## LOC542177 Pyruvate kinase, Zea mays

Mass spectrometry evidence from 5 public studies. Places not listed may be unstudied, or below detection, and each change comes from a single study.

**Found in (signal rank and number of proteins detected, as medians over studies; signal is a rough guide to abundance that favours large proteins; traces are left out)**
* root (Zea mays with Herbaspirillum seropedicae); no. 320 of 1000 (1 study)
* root; no. 470 of 1000 (3 studies, 180 to 650)
* leaf; no. 680 of 1500 (3 studies, 360 to 830)